TMEM263 (Transmembrane protein 263), Homo sapiens [Q8WUH6] (entries 1 to 205 of 615)

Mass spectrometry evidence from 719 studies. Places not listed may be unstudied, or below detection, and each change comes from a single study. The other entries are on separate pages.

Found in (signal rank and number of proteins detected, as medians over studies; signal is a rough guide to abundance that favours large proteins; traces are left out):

- VL-17A cells | #510 of 6100 (1 study)
- K029A cells | #650 of 6300 (1 study)
- articular chondrocytes | #740 of 7200 (1 study)
- skin fibroblasts | #670 of 4400 (7 studies, 310 to 2300)
- telencephalic organoids | #780 of 5900 (1 study)
- HCA2 fibroblasts | #460 of 2000 (1 study)
- bronchoalveolar lavage fluid | #710 of 4600 (1 study)
- fibroblasts (Homo sapiens with Murine respirovirus) | #900 of 7300 (1 study)
- NCI-H660 cells | #1000 of 9500 (1 study)
- MDA-MB-415 cells | #700 of 4000 (1 study)
- MD55A3 cells | #1000 of 7700 (1 study)
- mammary xenograft tumor (Homo sapiens with Mus musculus) | #1100 of 8100 (1 study)
- HFFF2 cells | #970 of 6700 (1 study)
- MFM223 and MDA-MB-231 cells | #1000 of 6900 (1 study)
- bone marrow mesenchymal progenitor cells | #720 of 3500 (1 study)
- HCC1937 cells | #790 of 4100 (1 study)
- HFFF-TERT fibroblasts (Homo sapiens with Vaccinia virus) | #1000 of 6900 (2 studies, 720 to 1400)
- double-positive cells | #960 of 5800 (1 study)
- chorionic villus | #340 of 680 (1 study)
- HFE145 cells | #640 of 2400 (1 study)
- prostate cancer organoids | #1100 of 7100 (1 study)
- MDA-MB-231-LM2 cells | #990 of 5600 (1 study)
- HFFF-TERT fibroblasts | #1100 of 6900 (2 studies, 700 to 1600)
- BT-20 cells | #870 of 4000 (1 study)
- iPSC-derived endothelial cells | #1200 of 6700 (1 study)
- myoblasts (Homo sapiens with Zika virus) | #840 of 3300 (1 study)
- PC-3 and PC-3M cells | #760 of 2600 (1 study)
- Flp-In 293 cells | #1300 of 7700 (1 study)
- QBI-293 cells | #1300 of 7000 (1 study)
- neurons | #1200 of 5800 (1 study)
- NCI-H292 cells | #1200 of 6000 (1 study)
- fibroblasts | #1200 of 5700 (4 studies, 850 to 3200)
- SK-N-BE(2)-C cells | #1100 of 4700 (1 study)
- SKOV3-IP1 cells | #1300 of 6300 (1 study)
- meibomian gland carcinoma cells | #1000 of 3800 (1 study)
- Ewing sarcoma cells | #1500 of 7300 (1 study)
- mesenchymal stem cells | #1400 of 6300 (3 studies, 1200 to 2300)
- AC16 cells | #1400 of 6500 (2 studies, 910 to 1900)
- osteoblasts | #1500 of 7100 (1 study)
- cardiac fibroblasts | #1000 of 3200 (2 studies, 850 to 1200)
- glioblastoma primary cells | #1000 of 3200 (1 study)
- adipose-derived stem cells | #1000 of 3100 (1 study)
- renal proximal tubular epithelial cells | #1600 of 7500 (1 study)
- melanoma cells | #1600 of 7400 (1 study)
- NCI-H1650 cells | #1100 of 3300 (1 study)
- jejunal enterocytes | #1500 of 6200 (1 study)
- myoblasts | #970 of 2700 (2 studies, 820 to 1100)
- pancreatic neuroendocrine neoplasm | #1600 of 7000 (1 study)
- medulloblastoma tumor | #1700 of 8300 (1 study)
- pancreatic stellate cells | #610 of 1000 (1 study)
- KURAMOCHI cells | #1400 of 5100 (1 study)
- BJ fibroblasts | #950 of 2500 (1 study)
- SK-OV-3 cells | #1300 of 4400 (4 studies, 400 to 1600)
- iPSC-derived dopaminergic neurons | #1800 of 8800 (1 study)
- EA.hy926 cells | #1700 of 7900 (2 studies, 1400 to 2100)
- OVCAR-8 cells | #1500 of 6000 (3 studies, 860 to 3900)
- trophectoderm stem cells | #1100 of 3000 (1 study)
- PSN1 cells | #1900 of 8900 (1 study)
- SK-MEL-239 cells | #1400 of 4700 (1 study)
- renal proximal tubular epithelial cells (Homo sapiens with BK polyomavirus) | #1700 of 7500 (1 study)
- A1847 cells | #1300 of 4400 (1 study)
- RCC4 cells | #1600 of 6300 (1 study)
- olfactory neuroepithelial cells | #1100 of 2900 (1 study)
- BJ-5ta cells | #1600 of 6400 (1 study)
- lentoid bodies | #1900 of 8700 (1 study)
- HMEC-1 cells | #1200 of 3300 (1 study)
- WM239A cells | #1800 of 7200 (1 study)
- ES-2 cells | #1500 of 4800 (1 study)
- hepatic stellate cells | #1700 of 6400 (1 study)
- HEK293 Flp-In cells | #2000 of 8400 (1 study)
- iPSC-derived astrocytes | #1800 of 6800 (4 studies, 840 to 3600)
- KGN cells | #1500 of 4600 (2 studies, 1100 to 1800)
- LP-1 cells | #2000 of 8100 (1 study)
- jejunal mucosa | #1800 of 6400 (1 study)
- SGBS preadipocytes | #1100 of 2600 (1 study)
- dermal fibroblasts | #1700 of 5700 (9 studies, middle half 1500 to 2100)
- HPNE cells | #1600 of 4900 (1 study)
- MelJuSo cells | #1800 of 6700 (1 study)
- cerebral organoids | #1900 of 6800 (5 studies, 920 to 3300)
- AC16 cells (Homo sapiens with Severe acute respiratory syndrome coronavirus 2) | #1500 of 4400 (1 study)
- RERF-LC-KJ cells | #1300 of 3300 (1 study)
- cardiac endothelial cells | #2100 of 8400 (1 study)
- JHOC-5 cells | #1900 of 6900 (2 studies, 1700 to 2100)
- myotubes | #1000 of 2100 (1 study)
- OPM-2 cells | #2100 of 8100 (1 study)
- T47D cells | #1600 of 5200 (6 studies, 750 to 3700)
- HK-2 cells (Homo sapiens with Severe acute respiratory syndrome coronavirus 2) | #1500 of 4300 (1 study)
- teratoma | #1300 of 3400 (1 study)
- HPB-ALL cells | #1300 of 3200 (1 study)
- A2780 cells | #2000 of 7300 (3 studies, 1700 to 3600)
- LM3 cells | #1700 of 5300 (1 study)
- Calu-3 cells (Homo sapiens with Severe acute respiratory syndrome coronavirus 2) | #2000 of 7400 (4 studies, 800 to 4100)
- HFFF2 cells (Homo sapiens with Human betaherpesvirus 5) | #1900 of 6800 (1 study)
- iPSC-derived podocytes | #1400 of 3400 (1 study)
- PANC-1 and stellate cell co-culture | #1100 of 2200 (1 study)
- HAP1 cells | #2000 of 7100 (8 studies, middle half 1900 to 3400)
- H1792 cells | #1300 of 2900 (1 study)
- colorectal tumor | #2100 of 8000 (2 studies, 2100 to 2200)
- liver endothelial cells | #2200 of 8400 (1 study)
- MRC-5 cells | #1600 of 4700 (2 studies, 960 to 2300)
- pancreas | #1900 of 6200 (3 studies, 970 to 2800)
- amniotic fluid cells | #1300 of 2700 (1 study)
- gingival fibroblasts (Homo sapiens with Human alphaherpesvirus 1) | #1700 of 5200 (1 study)
- iPSC-derived midbrain dopaminergic neurons | #2000 of 6800 (2 studies, 970 to 3000)
- SUM159PT cells | #1800 of 5600 (5 studies, 930 to 3900)
- A-498 cells | #1800 of 5300 (2 studies, 1500 to 2000)
- ACHN cells | #1400 of 3400 (1 study)
- OVSAHO cells | #1700 of 5000 (1 study)
- U-87 MG cells | #2200 of 7900 (2 studies, 1300 to 3000)
- MRC-5 cells (Homo sapiens with Simian adenovirus Y25 with Severe acute respiratory syndrome coronavirus 2) | #1900 of 5900 (1 study)
- urothelial cells | #2100 of 7500 (1 study)
- SaOS-2 cells | #1800 of 5400 (2 studies, 1100 to 2600)
- A549 cells (Homo sapiens with Severe acute respiratory syndrome coronavirus 2) | #1900 of 6000 (2 studies, 1200 to 2600)
- coronary artery endothelial cells | #1700 of 4800 (2 studies, 1100 to 2300)
- pancreatic islets | #1800 of 5200 (2 studies, 1500 to 2100)
- A375 cells | #2000 of 6100 (11 studies, middle half 1600 to 3300)
- MKN45 cells | #1300 of 2400 (1 study)
- melanoma tumor | #1300 of 2700 (1 study)
- aortic endothelial cells | #2000 of 6100 (2 studies, 1700 to 2300)
- mesangial cells | #2100 of 6800 (1 study)
- blood outgrowth endothelial cells | #2400 of 8300 (1 study)
- brain endothelial cells | #2400 of 8500 (1 study)
- paraganglioma | #1500 of 3500 (1 study)
- NUGC-4 cells | #1300 of 2300 (1 study)
- umbilical vein endothelial cells | #1900 of 5400 (3 studies, 1300 to 2400)
- HEK293T cells | #2000 of 5700 (33 studies, middle half 1400 to 3000)
- granulosa cells | #1400 of 2700 (1 study)
- PC-3 cells | #2200 of 6900 (7 studies, 830 to 3300)
- KMS-34 cells | #1800 of 4700 (1 study)
- low-grade serous ovarian carcinoma cell lines | #2000 of 5500 (1 study)
- SNU-387 cells | #2200 of 6300 (2 studies, 1800 to 2500)
- bone marrow plasma cells | #1900 of 4900 (2 studies, 1500 to 2400)
- MCF10A cells | #2300 of 7400 (3 studies, 1500 to 2700)
- MCF-7 cells | #2200 of 6200 (12 studies, middle half 1500 to 2900)
- left atrium | #2000 of 5300 (1 study)
- NCI-H2030 cells | #1900 of 5000 (1 study)
- urothelial cells (Homo sapiens with BK polyomavirus) | #2400 of 7500 (1 study)
- exocrine pancreas | #2300 of 6700 (1 study)
- lung endothelial cells | #2500 of 8500 (1 study)
- hTERT RPE-1 cells | #2500 of 7800 (2 studies, 570 to 4300)
- T-ALL cells | #2400 of 7500 (1 study)
- DKFZ-BT66 cells | #2100 of 5700 (1 study)
- fibroblasts (Homo sapiens with human cytomegalovirus) | #2300 of 6600 (1 study)
- H226 cells | #1600 of 3100 (1 study)
- bone marrow mesenchymal stem cells | #2400 of 7100 (1 study)
- ovarian tumor | #2400 of 7300 (3 studies, 1300 to 2700)
- HEK293 cells | #2400 of 7000 (31 studies, middle half 1500 to 3400)
- synovial fibroblasts | #2200 of 6000 (1 study)
- intestinal organoid monolayers (Homo sapiens with microbial community) | #2300 of 6300 (1 study)
- HFF-1 cells (Homo sapiens with Human betaherpesvirus 5) | #2000 of 5100 (1 study)
- WI-38 cells | #1400 of 2500 (1 study)
- N/TERT keratinocytes | #2000 of 4700 (1 study)
- HFF-1 cells | #2000 of 4700 (4 studies, 1700 to 2800)
- medulloblastoma | #2500 of 7700 (2 studies, 1700 to 3400)
- amygdala | #1200 of 1700 (1 study)
- SK-N-SH cells (Homo sapiens with Severe acute respiratory syndrome coronavirus 2) | #2000 of 4600 (1 study)
- HMC3 cells | #2600 of 8100 (2 studies, 1100 to 4100)
- femoral artery | #1700 of 3600 (1 study)
- cholangiocytes | #2500 of 7500 (1 study)
- SK-N-BE(2) cells | #2400 of 6800 (2 studies, 2000 to 2800)
- LOUCY cells | #1800 of 3600 (1 study)
- HFFF-TERT fibroblasts (Homo sapiens with human cytomegalovirus) | #2200 of 5800 (1 study)
- tumor | #2300 of 6200 (1 study)
- naive T cells | #2200 of 5400 (1 study)
- kidney organoids | #1800 of 3800 (2 studies, 1600 to 2100)
- IGROV1 cells | #2100 of 5200 (1 study)
- MDA-MB-231 cells | #2100 of 4900 (24 studies, middle half 1700 to 2700)
- GAMG cells | #2500 of 7400 (1 study)
- DKFZ-BT40 cells | #2200 of 5600 (1 study)
- kidney endothelial cells | #2800 of 8500 (1 study)
- colon | #2100 of 4800 (3 studies, 1600 to 2700)
- skeletal muscle myotubes | #1700 of 3300 (1 study)
- SK-BR-3 cells | #2300 of 5700 (2 studies, 1700 to 2800)
- podocytes | #1600 of 2900 (1 study)
- Huh7 cells | #2600 of 7400 (8 studies, middle half 2000 to 3600)
- memory T cells | #2300 of 5500 (1 study)
- RD cells | #2700 of 7700 (2 studies, 2100 to 3300)
- metastatic pancreatic ductal adenocarcinoma tumor | #2600 of 7000 (1 study)
- P12-ICHIKAWA cells | #1800 of 3300 (1 study)
- HBEC3-KT cells | #2100 of 4600 (1 study)
- dental pulp stem cells | #2000 of 4400 (1 study)
- A431/CCKBR cells | #1800 of 3500 (1 study)
- RPE1 cells | #1900 of 3800 (4 studies, 1100 to 2900)
- Calu-3 cells | #2700 of 7400 (2 studies, 1100 to 4200)
- T24 cells | #2700 of 7700 (2 studies, 2300 to 3100)
- chronic lymphocytic leukemia cells | #2000 of 4000 (2 studies, 1900 to 2000)
- MM.1S cells | #2600 of 6800 (5 studies, 1300 to 4400)
- OKF6/TERT1 cells | #2000 of 4100 (1 study)
- bone marrow mesenchymal stromal cells | #2200 of 4800 (2 studies, 1800 to 2600)
- Tig120 fibroblasts | #1800 of 3500 (1 study)
- H441 cells | #2800 of 7700 (2 studies, 1500 to 4000)
- iPSC-derived cardiomyocytes | #2400 of 6000 (5 studies, 1300 to 5600)
- jejunal enteroids | #2600 of 6700 (1 study)
- peripheral blood leukocytes | #2000 of 4100 (1 study)
- A549 cells (Homo sapiens with Influenza A virus) | #2900 of 8600 (3 studies, 2300 to 3100)
- BT-474 cells | #2400 of 5800 (4 studies, 900 to 3600)
- HepG2 cells | #2700 of 7200 (15 studies, middle half 2100 to 3000)
- placenta barrier model | #2700 of 7000 (1 study)
- K562 cells | #2500 of 6200 (17 studies, middle half 1800 to 3100)
- right atrium | #2300 of 5200 (2 studies, 1500 to 3200)
- Caki-1 cells | #1900 of 3400 (1 study)
- astrocytes | #2200 of 4800 (2 studies, 1100 to 3400)
- HUVEC | #2600 of 6500 (5 studies, 1900 to 3900)
- A549 cells | #2800 of 7300 (17 studies, middle half 2400 to 3700)
- glioma stem cells | #3000 of 8500 (2 studies, 2400 to 3600)